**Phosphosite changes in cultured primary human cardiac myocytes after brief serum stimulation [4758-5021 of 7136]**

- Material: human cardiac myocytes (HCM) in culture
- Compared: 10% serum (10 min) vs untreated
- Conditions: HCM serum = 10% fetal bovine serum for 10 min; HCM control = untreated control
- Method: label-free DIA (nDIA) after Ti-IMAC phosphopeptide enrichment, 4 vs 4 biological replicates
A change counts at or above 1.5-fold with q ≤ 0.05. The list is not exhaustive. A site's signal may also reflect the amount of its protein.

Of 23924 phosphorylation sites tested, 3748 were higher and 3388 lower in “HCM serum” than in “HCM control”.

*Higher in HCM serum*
- TBC1D16 S383 (TBC1 domain family member 16) [Q8TBP0] [2.4-fold, 4/4 agree]
- RICTOR S1353 (Rapamycin-insensitive companion of mTOR) [Q6R327] [2.4-fold, 4/4 agree]
- PRKAR2A T54 (cAMP-dependent protein kinase type II-alpha regulatory subunit) [P13861] [2.4-fold, 4/4 agree]
- SACS S1779 (Sacsin) [Q9NZJ4] [2.4-fold, 4/4 agree]
- CHAMP1 S376 (Chromosome alignment-maintaining phosphoprotein 1) [Q96JM3] [2.4-fold, 4/4 agree]
- MAP2 S610 (Microtubule-associated protein 2) [P11137] [2.4-fold, 4/4 agree]
- MTOR S2481 (Serine/threonine-protein kinase mTOR) [P42345] [2.4-fold, 4/4 agree]
- PXN S230 (Paxillin) [P49023] [2.4-fold, 4/4 agree]
- DPYSL3 S551 (Dihydropyrimidinase-related protein 3) [Q14195] [2.4-fold, 4/4 agree]
- MKI67 T1335 (Proliferation marker protein Ki-67) [P46013] [2.4-fold, 4/4 agree]
- NIBAN2 S692 (Protein Niban 2) [Q96TA1] [2.4-fold, 4/4 agree]
- NIBAN2 S696 (Protein Niban 2) [Q96TA1] [2.4-fold, 4/4 agree]
- ROR2 S449 (Tyrosine-protein kinase transmembrane receptor ROR2) [Q01974] [2.4-fold, 4/4 agree]
- COBLL1 S344 (Cordon-bleu protein-like 1) [Q53SF7] [2.4-fold, 4/4 agree]
- KIAA1614 Y1027 (Uncharacterized protein KIAA1614) [Q5VZ46] [2.4-fold, 4/4 agree]
- METTL13 S267 (eEF1A lysine and N-terminal methyltransferase) [Q8N6R0] [2.4-fold, 4/4 agree]
- SMARCAD1 S79 (SWI/SNF-related matrix-associated actin-dependent regulator of chromatin subfamily A containing DEAD/H box 1) [Q9H4L7] [2.4-fold, 4/4 agree]
- CSDE1 S116 (Cold shock domain-containing protein E1) [O75534] [2.4-fold, 4/4 agree]
- SLK S818 (STE20-like serine/threonine-protein kinase) [Q9H2G2] [2.4-fold, 4/4 agree]
- ATXN3 S265 (Ataxin-3) [P54252] [2.4-fold, 4/4 agree]
- EIF4EBP1 S83 (Eukaryotic translation initiation factor 4E-binding protein 1) [Q13541] [2.4-fold, 4/4 agree]
- PXN S137 (Paxillin) [P49023] [2.4-fold, 4/4 agree]
- RND3 S218 (Rho-related GTP-binding protein RhoE) [P61587] [2.4-fold, 4/4 agree]
- CLPTM1 T622 (Putative lipid scramblase CLPTM1) [O96005] [2.4-fold, 4/4 agree]
- KIF5A S931 (Kinesin heavy chain isoform 5A) [Q12840] [2.4-fold, 4/4 agree]
- EXOC1 S482 (Exocyst complex component 1) [Q9NV70] [2.4-fold, 4/4 agree]
- TBC1D10B S111 (TBC1 domain family member 10B) [Q4KMP7] [2.4-fold, 4/4 agree]
- PXN S91 (Paxillin) [P49023] [2.4-fold, 4/4 agree]
- PXN S96 (Paxillin) [P49023] [2.4-fold, 4/4 agree]
- SLC39A11 S125 (Zinc transporter ZIP11) [Q8N1S5] [2.4-fold, 4/4 agree]
- ZNF609 S413 (Zinc finger protein 609) [O15014] [2.4-fold, 4/4 agree]
- PPP1R12A S507 (Protein phosphatase 1 regulatory subunit 12A) [O14974] [2.4-fold, 4/4 agree]
- MRTFB S543 (Myocardin-related transcription factor B) [Q9ULH7] [2.4-fold, 4/4 agree]
- SSBP4 T355 (Single-stranded DNA-binding protein 4) [Q9BWG4] [2.4-fold, 4/4 agree]
- MBD5 S246 (Methyl-CpG-binding domain protein 5) [Q9P267] [2.4-fold, 4/4 agree]
- NHSL3 S161 (NHS-like protein 3) [Q9P206] [2.4-fold, 4/4 agree]
- CAMK2B S276 (Calcium/calmodulin-dependent protein kinase type II subunit beta) [Q13554] [2.4-fold, 4/4 agree]
- PITPNM2 S1298 (Membrane-associated phosphatidylinositol transfer protein 2) [Q9BZ72] [2.4-fold, 4/4 agree]
- SLC20A2 S324 (Sodium-dependent phosphate transporter 2) [Q08357] [2.4-fold, 4/4 agree]
- PHLDB1 S430 (Pleckstrin homology-like domain family B member 1) [Q86UU1] [2.4-fold, 4/4 agree]
- PTPN13 S345 (Tyrosine-protein phosphatase non-receptor type 13) [Q12923] [2.4-fold, 4/4 agree]
- SON S1051 (Protein SON) [P18583] [2.4-fold, 4/4 agree]
- SON S1026 (Protein SON) [P18583] [2.4-fold, 4/4 agree]
- LMNA S652 (Prelamin-A/C) [P02545] [2.4-fold, 4/4 agree]
- PDS5B S1257 (Sister chromatid cohesion protein PDS5 homolog B) [Q9NTI5] [2.4-fold, 4/4 agree]
- SORBS2 S230 (Sorbin and SH3 domain-containing protein 2) [O94875] [2.4-fold, 4/4 agree]
- MSN S527 (Moesin) [P26038] [2.4-fold, 4/4 agree]
- CDC42EP2 T137 (Cdc42 effector protein 2) [O14613] [2.4-fold, 4/4 agree]
- NCOR2 T946 (Nuclear receptor corepressor 2) [Q9Y618] [2.4-fold, 4/4 agree]
- NUP214 S646 (Nuclear pore complex protein Nup214) [P35658] [2.4-fold, 4/4 agree]
- CORO1B S413 (Coronin-1B) [Q9BR76] [2.4-fold, 4/4 agree]
- RPRD2 S614 (Regulation of nuclear pre-mRNA domain-containing protein 2) [Q5VT52] [2.4-fold, 4/4 agree]
- TECPR2 T726 (Tectonin beta-propeller repeat-containing protein 2) [O15040] [2.4-fold, 4/4 agree]
- SRGAP1 S940 (SLIT-ROBO Rho GTPase-activating protein 1) [Q7Z6B7] [2.4-fold, 4/4 agree]
- NEK9 S793 (Serine/threonine-protein kinase Nek9) [Q8TD19] [2.4-fold, 4/4 agree]
- AKAP13 S2563 (A-kinase anchor protein 13) [Q12802] [2.4-fold, 4/4 agree]
- MAP1B S1852 (Microtubule-associated protein 1B) [P46821] [2.4-fold, 4/4 agree]
- ITSN1 S978 (Intersectin-1) [Q15811] [2.4-fold, 4/4 agree]
- SETD1B T381 (Histone-lysine N-methyltransferase SETD1B) [Q9UPS6] [2.4-fold, 4/4 agree]
- SCRIB S1276 (Protein scribble homolog) [Q14160] [2.3-fold, 4/4 agree]
- CRTC3 Y448 (CREB-regulated transcription coactivator 3) [Q6UUV7] [2.3-fold, 4/4 agree]
- PARP4 S1722 (Protein mono-ADP-ribosyltransferase PARP4) [Q9UKK3] [2.3-fold, 4/4 agree]
- MTSS1 S647 (Protein MTSS 1) [O43312] [2.3-fold, 4/4 agree]
- CLINT1 S210 (Clathrin interactor 1) [Q14677] [2.3-fold, 4/4 agree]
- PALLD S893 (Palladin) [Q8WX93] [2.3-fold, 4/4 agree]
- HEATR1 S1190 (HEAT repeat-containing protein 1) [Q9H583] [2.3-fold, 4/4 agree]
- RELB S573 (Transcription factor RelB) [Q01201] [2.3-fold, 4/4 agree]
- DOCK5 S1789 (Dedicator of cytokinesis protein 5) [Q9H7D0] [2.3-fold, 4/4 agree]
- PDLIM1 S118 (PDZ and LIM domain protein 1) [O00151] [2.3-fold, 4/4 agree]
- PTPDC1 T413 (Protein tyrosine phosphatase domain-containing protein 1) [A2A3K4] [2.3-fold, 4/4 agree]
- MAVS S165 (Mitochondrial antiviral-signaling protein) [Q7Z434] [2.3-fold, 4/4 agree]
- GLE1 S88 (mRNA export factor GLE1) [Q53GS7] [2.3-fold, 4/4 agree]
- TNRC6C S1565 (Trinucleotide repeat-containing gene 6C protein) [Q9HCJ0] [2.3-fold, 4/4 agree]
- AKAP11 S271 (A-kinase anchor protein 11) [Q9UKA4] [2.3-fold, 4/4 agree]
- JUND S259 (Transcription factor JunD) [P17535] [2.3-fold, 4/4 agree]
- NES S358 (Nestin) [P48681] [2.3-fold, 4/4 agree]
- TBC1D22A S145 (TBC1 domain family member 22A) [Q8WUA7] [2.3-fold, 4/4 agree]
- MYO9B T1183 (Unconventional myosin-IXb) [Q13459] [2.3-fold, 4/4 agree]
- RHBDF1 T183 (Inactive rhomboid protein 1) [Q96CC6] [2.3-fold, 4/4 agree]
- LYST S2627 (Lysosomal-trafficking regulator) [Q99698] [2.3-fold, 4/4 agree]
- BCLAF1 T431 (Bcl-2-associated transcription factor 1) [Q9NYF8] [2.3-fold, 4/4 agree]
- THRAP3 S575 (Thyroid hormone receptor-associated protein 3) [Q9Y2W1] [2.3-fold, 4/4 agree]
- MARCKS S101 (Myristoylated alanine-rich C-kinase substrate) [P29966] [2.3-fold, 4/4 agree]
- LIMK1 S210 (LIM domain kinase 1) [P53667] [2.3-fold, 4/4 agree]
- HAUS6 S805 (HAUS augmin-like complex subunit 6) [Q7Z4H7] [2.3-fold, 4/4 agree]
- SVIL S259 (Supervillin) [O95425] [2.3-fold, 4/4 agree]
- CTTNBP2NL S560 (CTTNBP2 N-terminal-like protein) [Q9P2B4] [2.3-fold, 4/4 agree]
- DLG5 T1479 (Disks large homolog 5) [Q8TDM6] [2.3-fold, 4/4 agree]
- PPME1 S15 (Protein phosphatase methylesterase 1) [Q9Y570] [2.3-fold, 4/4 agree]
- TNRC6C S1521 (Trinucleotide repeat-containing gene 6C protein) [Q9HCJ0] [2.3-fold, 4/4 agree]
- KANK2 S540 (KN motif and ankyrin repeat domain-containing protein 2) [Q63ZY3] [2.3-fold, 4/4 agree]
- FOXO4 S230 (Forkhead box protein O4) [P98177] [2.3-fold, 4/4 agree]
- THUMPD1 S119 (THUMP domain-containing protein 1) [Q9NXG2] [2.3-fold, 4/4 agree]
- CLIP1 S1236 (CAP-Gly domain-containing linker protein 1) [P30622] [2.3-fold, 4/4 agree]
- PPP1R12A T443 and/or Y446 (Protein phosphatase 1 regulatory subunit 12A) [O14974] [2.3-fold, 4/4 agree]
- RALGAPB T734 (Ral GTPase-activating protein subunit beta) [Q86X10] [2.3-fold, 4/4 agree]
- TASOR2 S1172 (Protein TASOR 2) [Q5VWN6] [2.3-fold, 4/4 agree]
- RGL2 S578 (Ral guanine nucleotide dissociation stimulator-like 2) [O15211] [2.3-fold, 4/4 agree]
- PTPN11 Y580 (Tyrosine-protein phosphatase non-receptor type 11) [Q06124] [2.3-fold, 4/4 agree]
- DIDO1 S1456 (Death-inducer obliterator 1) [Q9BTC0] [2.3-fold, 4/4 agree]
- PTPN14 S432 (Tyrosine-protein phosphatase non-receptor type 14) [Q15678] [2.3-fold, 4/4 agree]
- PHLDB1 S578 (Pleckstrin homology-like domain family B member 1) [Q86UU1] [2.3-fold, 4/4 agree]
- TEX2 S802 (Testis-expressed protein 2) [Q8IWB9] [2.3-fold, 4/4 agree]
- COL6A1 S348 (Collagen alpha-1(VI) chain) [P12109] [2.3-fold, 4/4 agree]
- MBOAT7 S459 (Membrane-bound acylglycerophosphatidylinositol O-acyltransferase MBOAT7) [Q96N66] [2.3-fold, 4/4 agree]
- CTNNA1 S655 (Catenin alpha-1) [P35221] [2.3-fold, 4/4 agree]
- SAMD4B S271 (Protein Smaug homolog 2) [Q5PRF9] [2.3-fold, 4/4 agree]
- TRIM28 S473 (Transcription intermediary factor 1-beta) [Q13263] [2.3-fold, 4/4 agree]
- AHNAK S5448 (Neuroblast differentiation-associated protein AHNAK) [Q09666] [2.3-fold, 4/4 agree]
- SNTB1 S126 (Beta-1-syntrophin) [Q13884] [2.3-fold, 4/4 agree]
- TNRC6B S1512 (Trinucleotide repeat-containing gene 6B protein) [Q9UPQ9] [2.3-fold, 4/4 agree]
- DMXL1 S1896 (DmX-like protein 1) [Q9Y485] [2.3-fold, 4/4 agree]
- CEP170 S879 (Centrosomal protein of 170 kDa) [Q5SW79] [2.3-fold, 4/4 agree]
- ATF1 S198 (Cyclic AMP-dependent transcription factor ATF-1) [P18846] [2.3-fold, 4/4 agree]
- AHNAK T3716 (Neuroblast differentiation-associated protein AHNAK) [Q09666] [2.3-fold, 4/4 agree]
- LMNB2 T34 (Lamin-B2) [Q03252] [2.3-fold, 4/4 agree]
- HSPB1 S82 (Heat shock protein beta-1) [P04792] [2.3-fold, 4/4 agree]
- CDC25C T48 (M-phase inducer phosphatase 3) [P30307] [2.3-fold, 4/4 agree]
- PRR12 S1061 (Proline-rich protein 12) [Q9ULL5] [2.3-fold, 4/4 agree]
- IRS1 S374 (Insulin receptor substrate 1) [P35568] [2.3-fold, 4/4 agree]
- TRIM47 S588 (E3 ubiquitin-protein ligase TRIM47) [Q96LD4] [2.3-fold, 4/4 agree]
- IL6ST S853 (Interleukin-6 receptor subunit beta) [P40189] [2.3-fold, 4/4 agree]
- USP6NL S585 (USP6 N-terminal-like protein) [Q92738] [2.3-fold, 4/4 agree]
- FRMD4A S901 (FERM domain-containing protein 4A) [Q9P2Q2] [2.3-fold, 4/4 agree]
- EIF5 S10 (Eukaryotic translation initiation factor 5) [P55010] [2.3-fold, 4/4 agree]
- PTPN12 S397 (Tyrosine-protein phosphatase non-receptor type 12) [Q05209] [2.3-fold, 4/4 agree]
- SHKBP1 S144 (SH3KBP1-binding protein 1) [Q8TBC3] [2.3-fold, 4/4 agree]
- PML S530 (Protein PML) [P29590] [2.3-fold, 4/4 agree]
- CD2AP S86 (CD2-associated protein) [Q9Y5K6] [2.3-fold, 4/4 agree]
- IRAK1 S110 (Interleukin-1 receptor-associated kinase 1) [P51617] [2.3-fold, 4/4 agree]
- CDCA5 S75 (Sororin) [Q96FF9] [2.3-fold, 4/4 agree]
- ZZZ3 S113 (ZZ-type zinc finger-containing protein 3) [Q8IYH5] [2.3-fold, 4/4 agree]

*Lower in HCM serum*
- LARP6 S384 (La-related protein 6) [Q9BRS8] [2.1-fold, 4/4 agree]
- ANXA2 T3 (Annexin A2) [P07355] [2.1-fold, 4/4 agree]
- PDE5A S86 (cGMP-specific 3',5'-cyclic phosphodiesterase) [O76074] [2.1-fold, 4/4 agree]
- CCDC28B S46 (Coiled-coil domain-containing protein 28B) [Q9BUN5] [2.1-fold, 4/4 agree]
- HIVEP2 S2301 (Transcription factor HIVEP2) [P31629] [2.1-fold, 4/4 agree]
- NAV1 T627 (Neuron navigator 1) [Q8NEY1] [2.1-fold, 4/4 agree]
- TJP1 S175 (Tight junction protein 1) [Q07157] [2.1-fold, 4/4 agree]
- DLC1 S642 (Rho GTPase-activating protein 7) [Q96QB1] [2.1-fold, 4/4 agree]
- EIF4G2 S479 (Eukaryotic translation initiation factor 4 gamma 2) [P78344] [2.1-fold, 4/4 agree]
- DCTN1 S1153 (Dynactin subunit 1) [Q14203] [2.1-fold, 4/4 agree]
- CEP192 S2110 (Centrosomal protein of 192 kDa) [Q8TEP8] [2.1-fold, 4/4 agree]
- MTBP S639 (Mdm2-binding protein) [Q96DY7] [2.1-fold, 4/4 agree]
- AHNAK2 S593 (Protein AHNAK2) [Q8IVF2] [2.1-fold, 4/4 agree]
- MIDEAS T704 (Mitotic deacetylase-associated SANT domain protein) [Q6PJG2] [2.1-fold, 4/4 agree]
- ARHGAP32 S1220 (Rho GTPase-activating protein 32) [A7KAX9] [2.1-fold, 4/4 agree]
- EPB41L1 T550 (Band 4.1-like protein 1) [Q9H4G0] [2.1-fold, 4/4 agree]
- EPB41L1 S546 (Band 4.1-like protein 1) [Q9H4G0] [2.1-fold, 4/4 agree]
- CUX1 S1321 (Homeobox protein cut-like 1) [P39880] [2.1-fold, 4/4 agree]
- PAK4 S41 (Serine/threonine-protein kinase PAK 4) [O96013] [2.1-fold, 4/4 agree]
- ADAM9 S799 (Disintegrin and metalloproteinase domain-containing protein 9) [Q13443] [2.1-fold, 4/4 agree]
- DNPH1 S28 (5-hydroxymethyl-dUMP N-hydrolase) [O43598] [2.1-fold, 4/4 agree]
- VEPH1 S509 (Ventricular zone-expressed PH domain-containing protein homolog 1) [Q14D04] [2.1-fold, 4/4 agree]
- ABCF1 S621 (ATP-binding cassette sub-family F member 1) [Q8NE71] [2.1-fold, 4/4 agree]
- CLIP2 S294 (CAP-Gly domain-containing linker protein 2) [Q9UDT6] [2.1-fold, 4/4 agree]
- INPP5F S878 (Phosphatidylinositide phosphatase SAC2) [Q9Y2H2] [2.1-fold, 4/4 agree]
- CLASP1 S636 (CLIP-associating protein 1) [Q7Z460] [2.1-fold, 4/4 agree]
- TRIO S2508 (Triple functional domain protein) [O75962] [2.1-fold, 4/4 agree]
- CBARP S507 (Voltage-dependent calcium channel beta subunit-associated regulatory protein) [Q8N350] [2.1-fold, 4/4 agree]
- ATP2B4 S17 (Plasma membrane calcium-transporting ATPase 4) [P23634] [2.1-fold, 4/4 agree]
- UBAP2L S852 (Ubiquitin-associated protein 2-like) [Q14157] [2.1-fold, 4/4 agree]
- TAF6 S636 (Transcription initiation factor TFIID subunit 6) [P49848] [2.1-fold, 4/4 agree]
- ZRSR2 S349 (U2 small nuclear ribonucleoprotein auxiliary factor 35 kDa subunit-related protein 2) [Q15696] [2.1-fold, 4/4 agree]
- WDR44 T271 (WD repeat-containing protein 44) [Q5JSH3] [2.1-fold, 4/4 agree]
- LMO7 S300 (LIM domain only protein 7) [Q8WWI1] [2.1-fold, 4/4 agree]
- ORC2 T226 (Origin recognition complex subunit 2) [Q13416] [2.1-fold, 4/4 agree]
- ITGB5 S770 (Integrin beta-5) [P18084] [2.1-fold, 4/4 agree]
- CAMSAP2 S1290 (Calmodulin-regulated spectrin-associated protein 2) [Q08AD1] [2.1-fold, 4/4 agree]
- NUP98 S1023 (Nuclear pore complex protein Nup98-Nup96) [P52948] [2.1-fold, 4/4 agree]
- TSHZ3 S644 (Teashirt homolog 3) [Q63HK5] [2.1-fold, 4/4 agree]
- VCL Y822 (Vinculin) [P18206] [2.1-fold, 4/4 agree]
- CFAP36 S223 (Cilia- and flagella-associated protein 36) [Q96G28] [2-fold, 4/4 agree]
- ZBTB4 T983 (Zinc finger and BTB domain-containing protein 4) [Q9P1Z0] [2-fold, 4/4 agree]
- ZNF446 S3 (Zinc finger protein 446) [Q9NWS9] [2-fold, 4/4 agree]
- CAMLG S40 (Guided entry of tail-anchored proteins factor CAMLG) [P49069] [2-fold, 4/4 agree]
- PLPPR4 S606 (Phospholipid phosphatase-related protein type 4) [Q7Z2D5] [2-fold, 4/4 agree]
- EEF2K S72 (Eukaryotic elongation factor 2 kinase) [O00418] [2-fold, 4/4 agree]
- SPTAN1 S1322 (Spectrin alpha chain, non-erythrocytic 1) [Q13813] [2-fold, 4/4 agree]
- RANBP10 S365 (Ran-binding protein 10) [Q6VN20] [2-fold, 4/4 agree]
- STAT3 Y705 (Signal transducer and activator of transcription 3) [P40763] [2-fold, 4/4 agree]
- PTPN11 S558 (Tyrosine-protein phosphatase non-receptor type 11) [Q06124] [2-fold, 4/4 agree]
- DCTN2 T198 (Dynactin subunit 2) [Q13561] [2-fold, 4/4 agree]
- MAP1B S2211 (Microtubule-associated protein 1B) [P46821] [2-fold, 4/4 agree]
- MAP1B S2209 (Microtubule-associated protein 1B) [P46821] [2-fold, 4/4 agree]
- TRAK2 S889 (Trafficking kinesin-binding protein 2) [O60296] [2-fold, 4/4 agree]
- BTBD7 S1119 (BTB/POZ domain-containing protein 7) [Q9P203] [2-fold, 4/4 agree]
- SUGT1 S331 (Protein SGT1 homolog) [Q9Y2Z0] [2-fold, 4/4 agree]
- SBF1 T1694 (Myotubularin-related protein 5) [O95248] [2-fold, 4/4 agree]
- MED26 S314 (Mediator of RNA polymerase II transcription subunit 26) [O95402] [2-fold, 4/4 agree]
- CEP131 T137 (Centrosomal protein of 131 kDa) [Q9UPN4] [2-fold, 4/4 agree]
- HSPB1 S98 (Heat shock protein beta-1) [P04792] [2-fold, 4/4 agree]
- USP20 T377 (Ubiquitin carboxyl-terminal hydrolase 20) [Q9Y2K6] [2-fold, 4/4 agree]
- PARP4 S1236 (Protein mono-ADP-ribosyltransferase PARP4) [Q9UKK3] [2-fold, 4/4 agree]
- ALPL S394 (Alkaline phosphatase, tissue-nonspecific isozyme) [P05186] [2-fold, 4/4 agree]
- STX6 S2 (Syntaxin-6) [O43752] [2-fold, 4/4 agree]
- MXRA7 T158 (Matrix-remodeling-associated protein 7) [P84157] [2-fold, 4/4 agree]
- SPTBN1 T2320 (Spectrin beta chain, non-erythrocytic 1) [Q01082] [2-fold, 4/4 agree]
- PRRX1 S21 (Paired mesoderm homeobox protein 1) [P54821] [2-fold, 4/4 agree]
- CSPP1 S920 (Centrosome and spindle pole-associated protein 1) [Q1MSJ5] [2-fold, 4/4 agree]
- ARAF S186 (Serine/threonine-protein kinase A-Raf) [P10398] [2-fold, 4/4 agree]
- WDR13 S79 (WD repeat-containing protein 13) [Q9H1Z4] [2-fold, 4/4 agree]
- MAML1 S360 (Mastermind-like protein 1) [Q92585] [2-fold, 4/4 agree]
- AHNAK2 S2831 (Protein AHNAK2) [Q8IVF2] [2-fold, 4/4 agree]
- MYO18A S74 (Unconventional myosin-XVIIIa) [Q92614] [2-fold, 4/4 agree]
- NUP98 S1060 (Nuclear pore complex protein Nup98-Nup96) [P52948] [2-fold, 4/4 agree]
- CHD8 T1982 (Chromodomain-helicase-DNA-binding protein 8) [Q9HCK8] [2-fold, 4/4 agree]
- GPR39 S430 (G-protein coupled receptor 39) [O43194] [2-fold, 4/4 agree]
- TSHZ3 T642 (Teashirt homolog 3) [Q63HK5] [2-fold, 4/4 agree]
- SSBP3 S347 (Single-stranded DNA-binding protein 3) [Q9BWW4] [2-fold, 4/4 agree]
- PBX2 S330 (Pre-B-cell leukemia transcription factor 2) [P40425] [2-fold, 4/4 agree]
- ARHGEF2 S109 (Rho guanine nucleotide exchange factor 2) [Q92974] [2-fold, 4/4 agree]
- TNS2 T56 (Tensin-2) [Q63HR2] [2-fold, 4/4 agree]
- PTPN3 S357 (Tyrosine-protein phosphatase non-receptor type 3) [P26045] [2-fold, 4/4 agree]
- ZSWIM8 S1130 (Zinc finger SWIM domain-containing protein 8) [A7E2V4] [2-fold, 4/4 agree]
- PTPN21 S673 (Tyrosine-protein phosphatase non-receptor type 21) [Q16825] [2-fold, 4/4 agree]
- AHNAK2 S697 (Protein AHNAK2) [Q8IVF2] [2-fold, 4/4 agree]
- AHNAK2 S3660 (Protein AHNAK2) [Q8IVF2] [2-fold, 4/4 agree]
- TNIK S678 (TRAF2 and NCK-interacting protein kinase) [Q9UKE5] [2-fold, 4/4 agree]
- PRRC2C S785 (Protein PRRC2C) [Q9Y520] [2-fold, 4/4 agree]
- TBC1D10B T152 (TBC1 domain family member 10B) [Q4KMP7] [2-fold, 4/4 agree]
- DIS3L2 S31 (DIS3-like exonuclease 2) [Q8IYB7] [2-fold, 4/4 agree]
- UFM1 S22 (Ubiquitin-fold modifier 1) [P61960] [2-fold, 4/4 agree]
- IL1B S133 (Interleukin-1 beta) [P01584] [2-fold, 4/4 agree]
- MAP1S S592 (Microtubule-associated protein 1S) [Q66K74] [2-fold, 4/4 agree]
- PRRC2B S853 (Protein PRRC2B) [Q5JSZ5] [2-fold, 4/4 agree]
- PRR12 S1135 (Proline-rich protein 12) [Q9ULL5] [2-fold, 4/4 agree]
- FAM114A1 T282 (Protein NOXP20) [Q8IWE2] [2-fold, 4/4 agree]
- LUZP1 S415 (Leucine zipper protein 1) [Q86V48] [2-fold, 4/4 agree]
- WIPF1 S203 (WAS/WASL-interacting protein family member 1) [O43516] [2-fold, 4/4 agree]
- PSMD3 S418 (26S proteasome non-ATPase regulatory subunit 3) [O43242] [2-fold, 4/4 agree]
- RAPGEF2 S1022 (Rap guanine nucleotide exchange factor 2) [Q9Y4G8] [2-fold, 4/4 agree]
- AHNAK2 S4151 (Protein AHNAK2) [Q8IVF2] [2-fold, 4/4 agree]
- ZDHHC5 S529 (Palmitoyltransferase ZDHHC5) [Q9C0B5] [2-fold, 4/4 agree]
- CRTC3 S4 (CREB-regulated transcription coactivator 3) [Q6UUV7] [2-fold, 4/4 agree]
- BAG3 S377 (BAG family molecular chaperone regulator 3) [O95817] [2-fold, 4/4 agree]
- ITGB1BP1 S34 (Integrin beta-1-binding protein 1) [O14713] [2-fold, 4/4 agree]
- UBA1 S24 (Ubiquitin-like modifier-activating enzyme 1) [P22314] [2-fold, 4/4 agree]
- ARHGAP24 S398 (Rho GTPase-activating protein 24) [Q8N264] [2-fold, 4/4 agree]
- ARHGEF40 S986 (Rho guanine nucleotide exchange factor 40) [Q8TER5] [2-fold, 4/4 agree]
- DAXX S671 (Death domain-associated protein 6) [Q9UER7] [2-fold, 4/4 agree]
- ZNF777 S604 (Zinc finger protein 777) [Q9ULD5] [2-fold, 4/4 agree]
- TRIM28 S594 (Transcription intermediary factor 1-beta) [Q13263] [2-fold, 4/4 agree]
- KSR1 T274 (Kinase suppressor of Ras 1) [Q8IVT5] [2-fold, 4/4 agree]
- CHORDC1 T47 (Cysteine and histidine-rich domain-containing protein 1) [Q9UHD1] [2-fold, 4/4 agree]
- RER1 S2 (Protein RER1) [O15258] [2-fold, 4/4 agree]
- FLNB T2134 (Filamin-B) [O75369] [2-fold, 4/4 agree]
- GOLGA3 S385 (Golgin subfamily A member 3) [Q08378] [2-fold, 4/4 agree]
- DAXX S702 (Death domain-associated protein 6) [Q9UER7] [2-fold, 4/4 agree]
- EPN1 T460 (Epsin-1) [Q9Y6I3] [2-fold, 4/4 agree]
- ARPC1B S336 (Actin-related protein 2/3 complex subunit 1B) [O15143] [2-fold, 4/4 agree]
- DMXL2 S945 (DmX-like protein 2) [Q8TDJ6] [2-fold, 4/4 agree]
- MEF2D S180 (Myocyte-specific enhancer factor 2D) [Q14814] [2-fold, 4/4 agree]
- SVIL S1425 (Supervillin) [O95425] [2-fold, 4/4 agree]
- CACNA1A T1983 (Voltage-dependent P/Q-type calcium channel subunit alpha-1A) [O00555] [2-fold, 4/4 agree]
- PAK4 S291 (Serine/threonine-protein kinase PAK 4) [O96013] [2-fold, 4/4 agree]
- SET S7 (Protein SET) [Q01105] [2-fold, 4/4 agree]
- MED1 T1051 (Mediator of RNA polymerase II transcription subunit 1) [Q15648] [2-fold, 4/4 agree]
- CSNK1D S382 (Casein kinase I isoform delta) [P48730] [2-fold, 4/4 agree]
- SMAP2 S219 (Stromal membrane-associated protein 2) [Q8WU79] [2-fold, 4/4 agree]
- LRIG1 S1069 (Leucine-rich repeats and immunoglobulin-like domains protein 1) [Q96JA1] [2-fold, 4/4 agree]
- PPFIBP1 S37 (Liprin-beta-1) [Q86W92] [2-fold, 4/4 agree]
- PDIA6 S129 (Protein disulfide-isomerase A6) [Q15084] [2-fold, 4/4 agree]
- NAV2 S1280 (Neuron navigator 2) [Q8IVL1] [2-fold, 4/4 agree]